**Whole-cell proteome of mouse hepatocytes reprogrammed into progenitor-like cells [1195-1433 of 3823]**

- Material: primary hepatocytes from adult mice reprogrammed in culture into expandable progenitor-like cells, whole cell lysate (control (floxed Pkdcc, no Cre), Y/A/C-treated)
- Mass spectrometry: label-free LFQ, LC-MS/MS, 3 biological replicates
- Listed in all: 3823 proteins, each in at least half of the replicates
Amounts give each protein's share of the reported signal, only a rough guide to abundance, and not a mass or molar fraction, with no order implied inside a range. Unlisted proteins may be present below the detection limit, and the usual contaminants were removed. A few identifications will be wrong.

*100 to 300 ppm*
Gene	Protein name
Abce1	ATP-binding cassette sub-family E member 1
Acot2	Acyl-coenzyme A thioesterase 2, mitochondrial
Acp1	Low molecular weight phosphotyrosine protein phosphatase
Acp2	Lysosomal acid phosphatase
Acp6	Lysophosphatidic acid phosphatase type 6
Ada	Adenosine deaminase
Alg2	Alpha-1,3/1,6-mannosyltransferase ALG2
Ap1g1	AP-1 complex subunit gamma-1
Ap3d1	AP-3 complex subunit delta-1
Arfip1	Arfaptin-1
Atg7	Ubiquitin-like modifier-activating enzyme ATG7
Bclaf1	Bcl-2-associated transcription factor 1
Blvra	Biliverdin reductase A
Bub3	Mitotic checkpoint protein BUB3
Cab39	Calcium-binding protein 39
Carhsp1	Calcium-regulated heat stable protein 1
Cbx5	Chromobox protein homolog 5
Ccar2	Cell cycle and apoptosis regulator protein 2
Ccdc47	PAT complex subunit CCDC47
Ccdc93	Coiled-coil domain-containing protein 93
Cd44	CD44 antigen
Cdc42bpb	Serine/threonine-protein kinase MRCK beta
Cgnl1	Cingulin-like protein 1
Cluh	Clustered mitochondria protein homolog
Cmas	N-acylneuraminate cytidylyltransferase
Colgalt1	Procollagen galactosyltransferase 1
Cope	Coatomer subunit epsilon
Cotl1	Coactosin-like protein
Csrp2	Cysteine and glycine-rich protein 2
Ctbs	Di-N-acetylchitobiase
Dad1	Dolichyl-diphosphooligosaccharide--protein glycosyltransferase subunit DAD1
Ddx46	Probable ATP-dependent RNA helicase DDX46
Dkc1	H/ACA ribonucleoprotein complex subunit DKC1
Eif1/Eif1b	Eukaryotic translation initiation factor 1
Eif6	Eukaryotic translation initiation factor 6
Enpp5	Ectonucleotide pyrophosphatase/phosphodiesterase family member 5
Eppk1	Epiplakin
FAM120A	Constitutive coactivator of PPAR-gamma-like protein 1
Flii	Protein flightless-1 homolog
Galns	N-acetylgalactosamine-6-sulfatase
Gm10110	Polyadenylate-binding protein
Gmfb	Glia maturation factor beta
Gpc4	Glypican-4
Gtf2i	General transcription factor II-I
H2-Q4	Histocompatibility 2, Q region locus 4
Hmgb3	High mobility group protein B3
Hmgcl	Hydroxymethylglutaryl-CoA lyase, mitochondrial
Hoga1	4-hydroxy-2-oxoglutarate aldolase, mitochondrial
Hpcal1	Hippocalcin-like protein 1
Hs1bp3	HCLS1-binding protein 3
Hsd17b13	17-beta-hydroxysteroid dehydrogenase 13
Ipo4	Importin-4
Ipo9	Importin-9
Lamtor1	Ragulator complex protein LAMTOR1
Lzic	Protein LZIC
Mrps22	Small ribosomal subunit protein mS22
Mtco2	Cytochrome c oxidase subunit 2
Mtx2	Metaxin-2
Nadk2	NAD kinase 2, mitochondrial
Nckap1	Nck-associated protein 1
Ndufa8	NADH dehydrogenase [ubiquinone] 1 alpha subcomplex subunit 8
Nfs1	Cysteine desulfurase
Nsun2	RNA cytosine C(5)-methyltransferase NSUN2
Nudt19	Acyl-coenzyme A diphosphatase NUDT19
Nup155	Nuclear pore complex protein Nup155
Oxct1	Succinyl-CoA:3-ketoacid coenzyme A transferase 1, mitochondrial
Parp1	Poly [ADP-ribose] polymerase 1
Pcna	Proliferating cell nuclear antigen
Pdap1	28 kDa heat- and acid-stable phosphoprotein
Pgm2	Phosphopentomutase
Pmpcb	Mitochondrial-processing peptidase subunit beta
Pnpt1	Polyribonucleotide nucleotidyltransferase 1, mitochondrial
Por	NADPH--cytochrome P450 reductase
Ppp2r2a	Serine/threonine-protein phosphatase 2A 55 kDa regulatory subunit B alpha isoform
Prelp	Prolargin
Prxl2a	Peroxiredoxin-like 2A
Ptges2	Prostaglandin E synthase 2
Ptgr2	Prostaglandin reductase 2
Ptrh2	Peptidyl-tRNA hydrolase 2, mitochondrial
Pura	Transcriptional activator protein Pur-alpha
Rab3gap1	Rab3 GTPase-activating protein catalytic subunit
Rbpms	RNA-binding protein with multiple splicing
Rraga/Rragb	Ras-related GTP-binding protein A
Rras2	Ras-related protein R-Ras2
Scfd1	Sec1 family domain-containing protein 1
Sec13	Protein SEC13 homolog
Sec23ip	SEC23-interacting protein
Serpinb9b	R86
Snx1	Sorting nexin-1
Spcs2	Signal peptidase complex subunit 2
Srp68	Signal recognition particle subunit SRP68
Srsf5	Serine/arginine-rich splicing factor 5
Ssrp1	FACT complex subunit SSRP1
Stat3	Signal transducer and activator of transcription 3
Stt3b	Dolichyl-diphosphooligosaccharide--protein glycosyltransferase subunit STT3B
Supt5h	Transcription elongation factor SPT5
Svil	Supervillin
Tbcd	Tubulin-specific chaperone D
Tfg	TFG protein
Timm9	Mitochondrial import inner membrane translocase subunit Tim9
Tmed4	Transmembrane emp24 domain-containing protein 4
Tmed9	Transmembrane emp24 domain-containing protein 9
Tmpo	Lamina-associated polypeptide 2, isoforms alpha/zeta
Tnpo1	Transportin-1
Tpd52	Tumor protein D52
Txnrd2	Thioredoxin reductase 2, mitochondrial
Ube2m	NEDD8-conjugating enzyme Ubc12
Ubqln2	Ubiquilin-2
Ugt1a1	UDP-glucuronosyltransferase 1A1
Uqcrh	Cytochrome b-c1 complex subunit 6, mitochondrial
Vapa	Vesicle-associated membrane protein-associated protein A
Vps13c	Intermembrane lipid transfer protein VPS13C
Wars1	Tryptophan--tRNA ligase, cytoplasmic

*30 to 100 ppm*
Gene	Protein
Abcf2	ATP-binding cassette sub-family F member 2
Abracl	Costars family protein ABRACL
Acaca	Acetyl-CoA carboxylase 1
Acin1	Apoptotic chromatin condensation inducer in the nucleus
Acsl5	Long-chain-fatty-acid--CoA ligase 5
Acy1	Aminoacylase-1
Ankfy1	Rabankyrin-5
Ap1b1	AP-1 complex subunit beta-1
Ap1m1	AP-1 complex subunit mu-1
Api5	Apoptosis inhibitor 5
Apip	Methylthioribulose-1-phosphate dehydratase
Arl6ip5	PRA1 family protein 3
Atp1b1	Sodium/potassium-transporting ATPase subunit beta-1
Atp5mk	ATP synthase F(0) complex subunit k, mitochondrial
Bckdhb	2-oxoisovalerate dehydrogenase subunit beta, mitochondrial
Bzw2	eIF5-mimic protein 1
Capza1	F-actin-capping protein subunit alpha-1
Cast	Calpastatin
Cd14	Monocyte differentiation antigen CD14
Cd81	CD81 antigen
Celf1	CUGBP Elav-like family member 1
Cfl2	Cofilin-2
Chd4	Chromodomain-helicase-DNA-binding protein 4
Chordc1	Cysteine and histidine-rich domain-containing protein 1
Cisd1	CDGSH iron-sulfur domain-containing protein 1
Clint1	Clathrin interactor 1
Clybl	Citramalyl-CoA lyase, mitochondrial
Coasy	Bifunctional coenzyme A synthase
Cpne3	Copine-3
Crkl	Crk-like protein
Crnkl1	Crooked neck-like protein 1
Cul4b	Cullin-4B
Dhrs1	Dehydrogenase/reductase SDR family member 1
Dnajb4	DnaJ homolog subfamily B member 4
Dnajc13	DnaJ heat shock protein family (Hsp40) member C13
Dusp3	Dual specificity protein phosphatase 3
Ecpas	Proteasome adapter and scaffold protein ECM29
Egfr	Epidermal growth factor receptor
Eif1a	Eukaryotic translation initiation factor 1A
Eif2a	Eukaryotic translation initiation factor 2A
Emc1	ER membrane protein complex subunit 1
Erap1	Endoplasmic reticulum aminopeptidase 1
Erp29	Endoplasmic reticulum resident protein 29
Fabp1	Fatty acid-binding protein, liver
Fubp3	Far upstream element (FUSE) binding protein 3
Galc	Galactocerebrosidase
Gbe1	1,4-alpha-glucan-branching enzyme
Gfm1	Elongation factor G, mitochondrial
Gfpt1	Glutamine--fructose-6-phosphate aminotransferase [isomerizing] 1
Gna11	Guanine nucleotide-binding protein subunit alpha-11
Gnas	Guanine nucleotide-binding protein G(s) subunit alpha isoforms XLas
Gnpda1	Glucosamine-6-phosphate deaminase 1
Gnpnat1	Glucosamine 6-phosphate N-acetyltransferase
Gorasp2	Golgi reassembly-stacking protein 2
Gps1	COP9 signalosome complex subunit 1
Gstk1	Glutathione S-transferase kappa 1
Gstz1	Maleylacetoacetate isomerase
H2-K1	H-2 class I histocompatibility antigen, K-B alpha chain
H2-L	H-2 class I histocompatibility antigen, L-D alpha chain
Habp2	Factor VII-activating protease
Hcfc1	Host cell factor 1
Hsd17b8	(3R)-3-hydroxyacyl-CoA dehydrogenase
Hsdl2	Hydroxysteroid dehydrogenase-like protein 2
Hspb1	Heat shock protein beta-1
Icam1	Intercellular adhesion molecule 1
Itih5	Inter-alpha-trypsin inhibitor heavy chain H5
Lgmn	Legumain
Lims1	LIM and senescent cell antigen-like-containing domain protein 1
Luc7l3	Luc7-like protein 3
Lypla1	Acyl-protein thioesterase 1
Magoh/Magohb	Protein mago nashi homolog
Map2k1	Dual specificity mitogen-activated protein kinase kinase 1
Map2k2	Dual specificity mitogen-activated protein kinase kinase 2
Mat2b	Methionine adenosyltransferase 2 subunit beta
Mcu	Calcium uniporter protein, mitochondrial
Mecr	Enoyl-[acyl-carrier-protein] reductase, mitochondrial
Mgam	Sucrase-isomaltase, intestinal
Mri1	Methylthioribose-1-phosphate isomerase
Mroh1	Maestro heat-like repeat-containing protein family member 1
Mrpl13	Large ribosomal subunit protein uL13m
Mrps27	Small ribosomal subunit protein mS27
Mrps9	Small ribosomal subunit protein uS9m
Nae1	NEDD8-activating enzyme E1 regulatory subunit
Ndufa10	NADH dehydrogenase [ubiquinone] 1 alpha subcomplex subunit 10, mitochondrial
Niban2	Protein Niban 2
Nup205	Nucleoporin 205
Ociad1	OCIA domain-containing protein 1
Parva	Alpha-parvin
Pcbd2	Pterin-4-alpha-carbinolamine dehydratase 2
Pdcd6	Programmed cell death protein 6
Pdhx	Pyruvate dehydrogenase protein X component, mitochondrial
Pdxdc1	Pyridoxal-dependent decarboxylase domain-containing protein 1
Pgm3	Phosphoacetylglucosamine mutase
Picalm	Phosphatidylinositol-binding clathrin assembly protein
Pin1	Peptidyl-prolyl cis-trans isomerase NIMA-interacting 1
Pip4k2c	Phosphatidylinositol 5-phosphate 4-kinase type-2 gamma
Pla2g15	Lysosomal phospholipase A and acyltransferase
Pld3	5'-3' exonuclease PLD3
Pmm2	Phosphomannomutase 2
Poldip2	Polymerase delta-interacting protein 2
Ppl	Periplakin
Ptpa	Serine/threonine-protein phosphatase 2A activator
Pttg1ip	Pituitary tumor-transforming gene 1 protein-interacting protein
Rbm25	RNA-binding protein 25
Rcn1	Reticulocalbin-1
Rsu1	Ras suppressor protein 1
Rtn3	Reticulon-3
S100a6	Protein S100-A6
Sart3	Spliceosome associated factor 3, U4/U6 recycling protein
Scarb2	Lysosome membrane protein 2
Sec22b	Vesicle-trafficking protein SEC22b
Serpinb6b	NK13
Snrpg	Small nuclear ribonucleoprotein G
Snx12	Sorting nexin-12
Surf4	Surfeit locus protein 4
Taf15	TAF15 RNA polymerase II, TATA box binding protein (TBP)-associated factor
Tcerg1	Transcription elongation regulator 1
Tcirg1	V-type proton ATPase subunit a
Tinagl1	Tubulointerstitial nephritis antigen-like
Tmem106b	Transmembrane protein 106B
Tsc22d2	TSC22 domain family protein 2
Tsfm	Elongation factor Ts, mitochondrial
Tspo	Translocator protein
Tubb6	Tubulin beta-6 chain
Ube2k	Ubiquitin-conjugating enzyme E2 K
Xpo7	Exportin-7